## NCU07926 (glutamine--tRNA ligase), Neurospora crassa [Q7S9Z2]

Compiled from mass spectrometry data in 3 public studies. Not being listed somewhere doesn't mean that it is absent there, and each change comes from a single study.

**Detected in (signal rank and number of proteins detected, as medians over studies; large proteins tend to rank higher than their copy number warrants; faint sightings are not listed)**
- mycelium  no. 170 of 3600 (1 study)
- conidia  no. 230 of 3600 (1 study)
- cultured cells  no. 400 of 3200 (2 studies, 380 to 420)